## ZMO0857, Cytoplasmic protein, Zymomonas mobilis

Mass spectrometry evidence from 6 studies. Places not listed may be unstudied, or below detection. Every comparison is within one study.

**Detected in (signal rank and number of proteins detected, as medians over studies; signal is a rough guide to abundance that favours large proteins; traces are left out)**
  cultured cells | no. 280 of 1500 (6 studies, 220 to 530)

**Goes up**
  25% hydrolysate vs minimal medium — Zymomonas mobilis ZM4 cultures grown anaerobically — 2.3× (n=3)
  50% hydrolysate vs minimal medium — Zymomonas mobilis ZM4 cultures grown anaerobically — 2.9× (n=3)
  100% hydrolysate vs minimal medium — Zymomonas mobilis ZM4 cultures grown anaerobically — 2.4× (n=3)